**VIT_01s0011g03450 Alpha-xylosidase 1 in Vitis vinifera**

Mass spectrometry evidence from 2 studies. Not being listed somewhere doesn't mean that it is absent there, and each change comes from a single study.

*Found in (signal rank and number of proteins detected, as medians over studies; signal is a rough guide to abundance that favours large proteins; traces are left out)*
leaf petiole [#340 of 3900 (1 study)]
leaf petiole (Vitis vinifera with Grapevine red blotch virus) [#670 of 4000 (1 study)]
leaf [#670 of 2300 (1 study)]
young leaf (Vitis vinifera with Grapevine red blotch virus) [#730 of 2400 (1 study)]
young leaf [#800 of 2400 (1 study)]
leaf (Vitis vinifera with Grapevine red blotch virus) [#1200 of 2400 (1 study)]

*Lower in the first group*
berry mesocarp of Niagara Rosada grapevine; post-veraison vs pre-veraison: 3.5-fold (n=3)
berry mesocarp of Niagara Rosada grapevine; post-veraison vs veraison: 2.7-fold (n=3)